Title: Sus scrofa RING-type E3 ubiquitin transferase (SYVN1) [A0A287BBR7]

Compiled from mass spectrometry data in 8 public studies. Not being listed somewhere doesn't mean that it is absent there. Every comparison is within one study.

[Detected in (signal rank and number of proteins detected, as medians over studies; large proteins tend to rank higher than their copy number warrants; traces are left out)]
liver: #2200 of 5600 (1 study)
pancreatic ductal organoids: #2900 of 8300 (1 study)
pancreas: #2900 of 6500 (2 studies, 2700 to 3100)
endometrium: #2700 of 5100 (1 study)
granulosa cells: #2300 of 3700 (2 studies, 1900 to 2800)
anterior pituitary cells: #4100 of 6400 (1 study)